Title: Macaca fascicularis A0A7N9D2A4 (Uncharacterized protein)

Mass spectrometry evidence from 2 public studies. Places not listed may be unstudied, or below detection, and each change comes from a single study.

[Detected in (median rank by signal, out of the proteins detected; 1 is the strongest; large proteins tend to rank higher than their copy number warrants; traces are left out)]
cerebral cortex  rank 2600 of 5300 (1 study)
spinal cord  rank 3100 of 5200 (1 study)

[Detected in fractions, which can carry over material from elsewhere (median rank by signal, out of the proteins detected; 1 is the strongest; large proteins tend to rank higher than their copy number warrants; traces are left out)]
cerebral cortex, synaptosomes  rank 1900 of 7900 (1 study)